# Adam2, Disintegrin and metalloproteinase domain-containing protein 2, Rattus norvegicus

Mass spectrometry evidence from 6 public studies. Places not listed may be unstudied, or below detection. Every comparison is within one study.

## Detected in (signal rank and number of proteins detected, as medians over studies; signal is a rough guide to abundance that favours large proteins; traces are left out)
• spermatids; #210 of 4200 (1 study)
• spermatocytes; #330 of 4300 (1 study)
• testis; #1600 of 3000 (4 studies, 1100 to 2500)
• Sertoli cells; #2900 of 4400 (1 study)

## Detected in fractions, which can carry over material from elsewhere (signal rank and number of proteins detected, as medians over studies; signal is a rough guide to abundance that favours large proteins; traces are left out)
• spermatids, manchette; #260 of 1700 (1 study)

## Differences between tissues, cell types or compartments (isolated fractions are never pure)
• Rattus norvegicus; testis vs liver, both fresh frozen: quantified only in testis frozen (n=4)
• Rattus norvegicus; testis vs kidney: quantified only in testis (n=4)